Title: Eukaryotic translation initiation factor 3 subunit K (EIF3K) in Sus scrofa

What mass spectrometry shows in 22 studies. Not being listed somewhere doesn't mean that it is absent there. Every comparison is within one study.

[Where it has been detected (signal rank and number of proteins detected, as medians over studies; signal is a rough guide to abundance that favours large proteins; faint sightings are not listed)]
* pancreas: #440 of 6000 (1 study)
* liver: #1100 of 5600 (1 study)
* jejunum (Sus scrofa domesticus with Porcine epidemic diarrhea virus): #560 of 1300 (1 study)
* lung: #1100 of 4600 (1 study)
* duodenum: #1000 of 3500 (1 study)
* IPEC-J2 cells (Sus scrofa with Salmonella enterica): #840 of 2100 (1 study)
* jejunum: #710 of 1300 (1 study)
* endometrium: #1400 of 5100 (1 study)
* IPEC-J2 cells: #940 of 2000 (1 study)
* peripheral blood mononuclear cells: #1100 of 2800 (1 study)
* airway leukocytes: #1100 of 2400 (1 study)
* skeletal muscle: #1200 of 3000 (1 study)
* fermented sausage (Sus scrofa with Lactococcus lactis): #950 of 1900 (1 study)
* lung lower lobe: #1300 of 3200 (1 study)
* vocal fold: #920 of 1600 (1 study)
* lung upper lobe: #1300 of 2900 (1 study)
* stomach pylorus: #1500 of 3000 (1 study)
* breast: #1300 of 2200 (1 study)
* stomach fundus: #1300 of 2400 (1 study)
* artery: #1400 of 2100 (1 study)
* heart: #1500 of 2400 (1 study)
* left atrium: #2200 of 5200 (1 study)
* pituitary gland: #2600 of 6400 (1 study)
* left ventricle: #2300 of 5000 (1 study)
* heart left ventricle: #2000 of 3500 (1 study)
* right ventricle: #2400 of 5000 (1 study)
* right atrium: #2500 of 5200 (1 study)
* lung: #2300 of 4200 (2 studies, 1200 to 3500)
* granulosa cells: #2600 of 4300 (1 study)
* caudate nucleus: #3400 of 5100 (1 study)
* anterior pituitary cells: #4000 of 6400 (1 study)